## CHLRE_09g394350v5 – Uncharacterized protein, Chlamydomonas reinhardtii

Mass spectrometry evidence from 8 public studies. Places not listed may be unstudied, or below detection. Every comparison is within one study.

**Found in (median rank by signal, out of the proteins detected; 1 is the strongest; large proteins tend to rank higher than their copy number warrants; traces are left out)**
* cultured cells: no. 1600 of 3600 (7 studies, 1100 to 3200)

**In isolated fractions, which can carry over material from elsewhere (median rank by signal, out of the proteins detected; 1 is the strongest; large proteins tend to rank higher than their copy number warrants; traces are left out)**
* cultured cells, membranes: no. 420 of 1800 (1 study)

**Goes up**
* very low CO2 (24 h) vs high CO2, in wild type [Chlamydomonas reinhardtii CC-4349 cells grown photoautotrophically]: 1.9-fold (n=6)